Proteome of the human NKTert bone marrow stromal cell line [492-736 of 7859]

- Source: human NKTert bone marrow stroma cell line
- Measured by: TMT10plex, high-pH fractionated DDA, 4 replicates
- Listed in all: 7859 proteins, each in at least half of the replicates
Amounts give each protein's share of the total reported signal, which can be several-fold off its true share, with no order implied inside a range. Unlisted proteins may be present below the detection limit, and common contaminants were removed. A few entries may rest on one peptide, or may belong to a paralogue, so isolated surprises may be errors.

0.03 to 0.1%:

| symbol | accession | protein |
| --- | --- | --- |
| ABCE1 | H0Y990 | ATP-binding cassette sub-family E member 1 |
| ACO2 | A2A274 | Aconitate hydratase, mitochondrial |
| ACTR3 | P61158 | Actin-related protein 3 |
| ADSL | P30566 | Adenylosuccinate lyase |
| AFG3L2 | Q9Y4W6 | Mitochondrial inner membrane m-AAA protease component AFG3L2 |
| ANP32A | P39687 | Acidic leucine-rich nuclear phosphoprotein 32 family member A |
| ANXA11 | P50995 | Annexin A11 |
| AP2A1 | O95782 | AP-2 complex subunit alpha-1 |
| API5 | Q9BZZ5 | Apoptosis inhibitor 5 |
| AQR | O60306 | RNA helicase aquarius |
| ARPC2 | O15144 | Actin-related protein 2/3 complex subunit 2 |
| ASCC3 | Q8N3C0 | Activating signal cointegrator 1 complex subunit 3 |
| ATP5F1C | P36542 | ATP synthase F(1) complex subunit gamma, mitochondrial |
| ATXN2 | Q99700 | Ataxin-2 |
| ATXN2L | H3BUF6 | Ataxin-2-like protein |
| BCAP31 | P51572 | B-cell receptor-associated protein 31 |
| BMS1 | Q14692 | Ribosome biogenesis protein BMS1 homolog |
| BTF3 | P20290 | Transcription factor BTF3 |
| BZW2 | E7ETZ4 | Basic leucine zipper and W2 domain-containing protein 2 |
| CALU | O43852 | Calumenin |
| CAPRIN1 | Q14444 | Caprin-1 |
| CARS1 | P49589 | Cysteine--tRNA ligase, cytoplasmic |
| CAVIN1 | Q6NZI2 | Caveolae-associated protein 1 |
| CD109 | Q6YHK3 | CD109 antigen |
| CD44 | P16070 | CD44 antigen |
| CDC42BPB | Q9Y5S2 | Serine/threonine-protein kinase MRCK beta |
| CDC5L | Q99459 | Cell division cycle 5-like protein |
| CELF1 | Q92879 | CUGBP Elav-like family member 1 |
| CLINT1 | Q14677 | Clathrin interactor 1 |
| CLUH | I3L2B0 | Clustered mitochondria protein homolog |
| CMAS | Q8NFW8 | N-acylneuraminate cytidylyltransferase |
| CNDP2 | Q96KP4 | Cytosolic non-specific dipeptidase |
| CNN3 | Q15417 | Calponin-3 |
| COPG1 | Q9Y678 | Coatomer subunit gamma-1 |
| CTNNA1 | P35221 | Catenin alpha-1 |
| CUL4B | K4DI93 | Cullin 4B, isoform CRA_e |
| DBN1 | Q16643 | Drebrin |
| DBNL | Q9UJU6 | Drebrin-like protein |
| DDOST | A0A0C4DGS1 | Dolichyl-diphosphooligosaccharide--protein glycosyltransferase 48 kDa subunit |
| DDX27 | Q96GQ7 | Probable ATP-dependent RNA helicase DDX27 |
| DDX6 | P26196 | Probable ATP-dependent RNA helicase DDX6 |
| DEK | D6RDA2 | Protein DEK |
| DHX30 | Q7L2E3 | ATP-dependent RNA helicase DHX30 |
| DOCK7 | Q96N67 | Dedicator of cytokinesis protein 7 |
| DPYSL3 | Q14195 | Dihydropyrimidinase-related protein 3 |
| DSG2 | Q14126 | Desmoglein-2 |
| DYNC1I2 | Q13409 | Cytoplasmic dynein 1 intermediate chain 2 |
| EBNA1BP2 | H7C2Q8 | EBNA1 binding protein 2, isoform CRA_d |
| EHD1 | A0A024R571 | EH domain-containing protein 1 |
| EIF2S3 | P41091 | Eukaryotic translation initiation factor 2 subunit 3 |
| EIF3E | P60228 | Eukaryotic translation initiation factor 3 subunit E |
| EIF3H | B3KS98 | Eukaryotic translation initiation factor 3 subunit H |
| EIF3L | Q9Y262 | Eukaryotic translation initiation factor 3 subunit L |
| EIF4G3 | A0A0U1RQK7 | Eukaryotic translation initiation factor 4 gamma 3 |
| EIF4H | Q15056 | Eukaryotic translation initiation factor 4H |
| ELP1 | O95163 | Elongator complex protein 1 |
| ESYT1 | Q9BSJ8 | Extended synaptotagmin-1 |
| FKBP10 | Q96AY3 | Peptidyl-prolyl cis-trans isomerase FKBP10 |
| FTSJ3 | Q8IY81 | pre-rRNA 2'-O-ribose RNA methyltransferase FTSJ3 |
| FXR1 | P51114 | RNA-binding protein FXR1 |
| G3BP2 | Q9UN86 | Ras GTPase-activating protein-binding protein 2 |
| GAPVD1 | B0QZ65 | GTPase-activating protein and VPS9 domain-containing protein 1 |
| GBE1 | Q04446 | 1,4-alpha-glucan-branching enzyme |
| GCC2 | Q8IWJ2 | GRIP and coiled-coil domain-containing protein 2 |
| GFM1 | Q96RP9 | Elongation factor G, mitochondrial |
| GFPT1 | Q06210 | Glutamine--fructose-6-phosphate aminotransferase [isomerizing] 1 |
| GNL2 | Q13823 | Nucleolar GTP-binding protein 2 |
| GNPDA1 | P46926 | Glucosamine-6-phosphate deaminase 1 |
| H1-0 | P07305 | Histone H1.0 |
| H1-2 | P16403 | Histone H1.2 |
| HADHB | P55084 | Trifunctional enzyme subunit beta, mitochondrial |
| HBS1L | Q9Y450 | HBS1-like protein |
| HEATR1 | Q9H583 | HEAT repeat-containing protein 1 |
| HLTF | A0A0C4DGA6 | Helicase-like transcription factor |
| HMGB1 | P09429 | High mobility group protein B1 |
| HMGB2 | P26583 | High mobility group protein B2 |
| HNRNPAB | Q99729 | Heterogeneous nuclear ribonucleoprotein A/B |
| HNRNPF | P52597 | Heterogeneous nuclear ribonucleoprotein F |
| HNRNPH3 | P31942 | Heterogeneous nuclear ribonucleoprotein H3 |
| HSD17B4 | P51659 | Peroxisomal multifunctional enzyme type 2 |
| IDE | P14735 | Insulin-degrading enzyme |
| IGF2BP1 | Q9NZI8 | Insulin-like growth factor 2 mRNA-binding protein 1 |
| IK | Q13123 | Protein Red |
| ILF2 | B4DY09 | Interleukin enhancer-binding factor 2 |
| INA | Q16352 | Alpha-internexin |
| IPO7 | O95373 | Importin-7 |
| IQGAP3 | Q86VI3 | Ras GTPase-activating-like protein IQGAP3 |
| ITGB1 | P05556 | Integrin beta-1 |
| KARS1 | Q15046 | Lysine--tRNA ligase |
| KIF15 | Q9NS87 | Kinesin-like protein KIF15 |
| KIF4A | O95239 | Chromosome-associated kinesin KIF4A |
| LARP7 | Q4G0J3 | La-related protein 7 |
| LGALS3 | P17931 | Galectin-3 |
| LMAN1 | P49257 | Protein ERGIC-53 |
| LMO7 | E9PMS6 | LIM domain only protein 7 |
| LRRC59 | Q96AG4 | Leucine-rich repeat-containing protein 59 |
| LTA4H | P09960 | Leukotriene A-4 hydrolase |
| MPRIP | H0Y2S9 | Myosin phosphatase Rho-interacting protein |
| MYL6 | G3V1V0 | Myosin light polypeptide 6 |
| MYO9B | Q13459 | Unconventional myosin-IXb |
| NARS | K7ENF0 | Asparagine--tRNA ligase, cytoplasmic |
| NAT10 | Q9H0A0 | RNA cytidine acetyltransferase |
| NCAPG | Q9BPX3 | Condensin complex subunit 3 |
| NCKAP1 | Q9Y2A7 | Nck-associated protein 1 |
| NDUFS1 | P28331 | NADH-ubiquinone oxidoreductase 75 kDa subunit, mitochondrial |
| NNT | Q13423 | NAD(P) transhydrogenase, mitochondrial |
| NOC2L | Q9Y3T9 | Nucleolar complex protein 2 homolog |
| NOC3L | Q8WTT2 | Nucleolar complex protein 3 homolog |
| NOP56 | O00567 | Nucleolar protein 56 |
| NOP58 | Q9Y2X3 | Nucleolar protein 58 |
| NRDC | A0A087WYK8 | Nardilysin |
| NSF | I3L0N3 | Vesicle-fusing ATPase |
| NSFL1C | Q9UNZ2 | NSFL1 cofactor p47 |
| NSUN2 | Q08J23 | RNA cytosine C(5)-methyltransferase NSUN2 |
| NUP155 | O75694 | Nuclear pore complex protein Nup155 |
| NUP188 | Q5SRE5 | Nucleoporin NUP188 |
| NUP50 | Q9UKX7 | Nuclear pore complex protein Nup50 |
| NUP98 | P52948 | Nuclear pore complex protein Nup98-Nup96 |
| OLA1 | J3KQ32 | Obg-like ATPase 1 |
| P0DN76 | P0DN76 | Splicing factor U2AF 35 kDa subunit-like protein |
| PAPSS2 | O95340 | Bifunctional 3'-phosphoadenosine 5'-phosphosulfate synthase 2 |
| PCBP2 | F8VRH0 | Poly(rC)-binding protein 2 |
| PDS5A | Q29RF7 | Sister chromatid cohesion protein PDS5 homolog A |
| PDS5B | A9IYQ1 | Sister chromatid cohesion protein PDS5 homolog B |
| PES1 | B5MCF9 | Pescadillo homolog |
| PGM3 | O95394 | Phosphoacetylglucosamine mutase |
| PHB1 | P35232 | Prohibitin 1 |
| PLCG1 | P19174 | 1-phosphatidylinositol 4,5-bisphosphate phosphodiesterase gamma-1 |
| PLOD2 | O00469 | Procollagen-lysine,2-oxoglutarate 5-dioxygenase 2 |
| PPM1G | O15355 | Protein phosphatase 1G |
| PRMT1 | Q99873 | Protein arginine N-methyltransferase 1 |
| PRPF3 | O43395 | U4/U6 small nuclear ribonucleoprotein Prp3 |
| PRPF40A | O75400 | Pre-mRNA-processing factor 40 homolog A |
| PSAT1 | Q9Y617 | Phosphoserine aminotransferase |
| PSIP1 | O75475 | PC4 and SFRS1-interacting protein |
| PSMA5 | P28066 | Proteasome subunit alpha type-5 |
| PSMA6 | P60900 | Proteasome subunit alpha type-6 |
| PSMA7 | O14818 | Proteasome subunit alpha type-7 |
| PSMC6 | A0A087X2I1 | 26S protease regulatory subunit 10B |
| PSMD13 | Q9UNM6 | 26S proteasome non-ATPase regulatory subunit 13 |
| PSMD8 | P48556 | 26S proteasome non-ATPase regulatory subunit 8 |
| PTMA | P06454 | Prothymosin alpha |
| PTPN11 | Q06124 | Tyrosine-protein phosphatase non-receptor type 11 |
| PTPN23 | Q9H3S7 | Tyrosine-protein phosphatase non-receptor type 23 |
| PYGL | P06737 | Glycogen phosphorylase, liver form |
| QNG1 | Q5T6V5 | Queuosine 5'-phosphate N-glycosylase/hydrolase |
| RAB3B | P20337 | Ras-related protein Rab-3B |
| RAB3GAP1 | Q15042 | Rab3 GTPase-activating protein catalytic subunit |
| RAB3GAP2 | Q9H2M9 | Rab3 GTPase-activating protein non-catalytic subunit |
| RABGAP1 | Q9Y3P9 | Rab GTPase-activating protein 1 |
| RACK1 | P63244 | Small ribosomal subunit protein RACK1 |
| RAD23B | P54727 | UV excision repair protein RAD23 homolog B |
| RAI14 | Q9P0K7 | Ankycorbin |
| RALA | P11233 | Ras-related protein Ral-A |
| RASA1 | P20936 | Ras GTPase-activating protein 1 |
| RBM12 | Q9NTZ6 | RNA-binding protein 12 |
| RBM14 | Q96PK6 | RNA-binding protein 14 |
| RBM25 | P49756 | RNA-binding protein 25 |
| RBMX | P38159 | RNA-binding motif protein, X chromosome |
| RCN1 | Q15293 | Reticulocalbin-1 |
| RELA | Q2TAM5 | RELA protein |
| RFC5 | P40937 | Replication factor C subunit 5 |
| RIC8A | Q9NPQ8 | Chaperone Ric-8A |
| RNH1 | P13489 | Ribonuclease inhibitor |
| ROCK2 | O75116 | Rho-associated protein kinase 2 |
| RPAP3 | Q9H6T3 | RNA polymerase II-associated protein 3 |
| RPL10A | P62906 | Large ribosomal subunit protein uL1 |
| RPL11 | P62913 | Large ribosomal subunit protein uL5 |
| RPL17 | A0A087WXM6 | 60S ribosomal protein L17 |
| RPL18 | J3QQ67 | 60S ribosomal protein L18 |
| RPL21 | P46778 | Large ribosomal subunit protein eL21 |
| RPL27 | P61353 | Large ribosomal subunit protein eL27 |
| RPL30 | P62888 | Large ribosomal subunit protein eL30 |
| RPL32 | D3YTB1 | 60S ribosomal protein L32 |
| RPL34 | P49207 | Large ribosomal subunit protein eL34 |
| RPL35A | P18077 | Large ribosomal subunit protein eL33 |
| RPS10 | P46783 | Small ribosomal subunit protein eS10 |
| RPS18 | P62269 | Small ribosomal subunit protein uS13 |
| RPS24 | A0A087WUS0 | 40S ribosomal protein S24 |
| RPS25 | P62851 | Small ribosomal subunit protein eS25 |
| RPS4X | P62701 | Small ribosomal subunit protein eS4, X isoform |
| RPS5 | M0R0F0 | 40S ribosomal protein S5 |
| RPS8 | P62241 | Small ribosomal subunit protein eS8 |
| RPSA | A0A0C4DG17 | 40S ribosomal protein SA |
| RRM1 | P23921 | Ribonucleoside-diphosphate reductase large subunit |
| RRP12 | Q5JTH9 | RRP12-like protein |
| RRS1 | Q15050 | Ribosome biogenesis regulatory protein homolog |
| RTN4 | Q9NQC3 | Reticulon-4 |
| RUVBL1 | Q9Y265 | RuvB-like 1 |
| S100A6 | P06703 | Protein S100-A6 |
| SART1 | O43290 | U4/U6.U5 tri-snRNP-associated protein 1 |
| SART3 | F8VV04 | Squamous cell carcinoma antigen recognized by T-cells 3 |
| SDHA | P31040 | Succinate dehydrogenase [ubiquinone] flavoprotein subunit, mitochondrial |
| SEC24C | A0A0U1RR49 | Protein transport protein Sec24C |
| SEC31A | D6REX3 | Protein transport protein Sec31A |
| SEPT2 | B5MCX3 | Septin-2 |
| SERPINH1 | P50454 | Serpin H1 |
| SF3A1 | Q15459 | Splicing factor 3A subunit 1 |
| SH3GL1 | Q99961 | Endophilin-A2 |
| SMARCA4 | P51532 | SWI/SNF-related matrix-associated actin-dependent regulator of chromatin subfamily A member 4 |
| SMARCA5 | O60264 | SWI/SNF-related matrix-associated actin-dependent regulator of chromatin subfamily A member 5 |
| SMARCC2 | F8VXC8 | SWI/SNF complex subunit SMARCC2 |
| SNX6 | Q9UNH7 | Sorting nexin-6 |
| SPAG9 | O60271 | C-Jun-amino-terminal kinase-interacting protein 4 |
| SRP54 | P61011 | Signal recognition particle subunit SRP54 |
| SRSF6 | Q13247 | Serine/arginine-rich splicing factor 6 |
| SRSF9 | Q13242 | Serine/arginine-rich splicing factor 9 |
| SSRP1 | Q08945 | FACT complex subunit SSRP1 |
| ST13 | P50502 | Hsc70-interacting protein |
| STAT1 | P42224 | Signal transducer and activator of transcription 1-alpha/beta |
| STAU1 | O95793 | Double-stranded RNA-binding protein Staufen homolog 1 |
| STK10 | O94804 | Serine/threonine-protein kinase 10 |
| SUCLG2 | Q96I99 | Succinate--CoA ligase [GDP-forming] subunit beta, mitochondrial |
| SUPT6H | Q7KZ85 | Transcription elongation factor SPT6 |
| SWAP70 | Q9UH65 | Switch-associated protein 70 |
| SYNE2 | Q8WXH0 | Nesprin-2 |
| TAF15 | Q92804 | TATA-binding protein-associated factor 2N |
| TFAM | Q00059 | Transcription factor A, mitochondrial |
| TJP2 | Q9UDY2 | Tight junction protein 2 |
| TMF1 | A0A0A0MTG4 | TATA element modulatory factor |
| TNKS1BP1 | Q9C0C2 | 182 kDa tankyrase-1-binding protein |
| TOR1AIP1 | H0Y4R4 | Torsin-1A-interacting protein 1 |
| TPT1 | P13693 | Translationally-controlled tumor protein |
| TRIM25 | Q14258 | E3 ubiquitin/ISG15 ligase TRIM25 |
| TRIO | O75962 | Triple functional domain protein |
| TXN | P10599 | Thioredoxin |
| TXNRD1 | A0A087WSW9 | Thioredoxin reductase 1, cytoplasmic |
| UCHL1 | P09936 | Ubiquitin carboxyl-terminal hydrolase isozyme L1 |
| UGDH | O60701 | UDP-glucose 6-dehydrogenase |
| UGP2 | Q16851 | UTP--glucose-1-phosphate uridylyltransferase |
| UQCRC2 | P22695 | Cytochrome b-c1 complex subunit 2, mitochondrial |
| USP5 | P45974 | Ubiquitin carboxyl-terminal hydrolase 5 |
| VAPA | Q9P0L0 | Vesicle-associated membrane protein-associated protein A |
| VAPB | O95292 | Vesicle-associated membrane protein-associated protein B/C |
| VAT1 | Q99536 | Synaptic vesicle membrane protein VAT-1 homolog |
| VPS35 | Q96QK1 | Vacuolar protein sorting-associated protein 35 |
| VRK1 | Q99986 | Serine/threonine-protein kinase VRK1 |
| WAPL | Q7Z5K2 | Wings apart-like protein homolog |
| WARS1 | P23381 | Tryptophan--tRNA ligase, cytoplasmic |
| WBP11 | Q9Y2W2 | WW domain-binding protein 11 |
| WDHD1 | O75717 | WD repeat and HMG-box DNA-binding protein 1 |
| WNK1 | Q9H4A3 | Serine/threonine-protein kinase WNK1 |
| XPO7 | Q9UIA9 | Exportin-7 |
| YWHAH | Q04917 | 14-3-3 protein eta |
| ZC3HAV1 | C9J6P4 | Zinc finger CCCH-type antiviral protein 1 |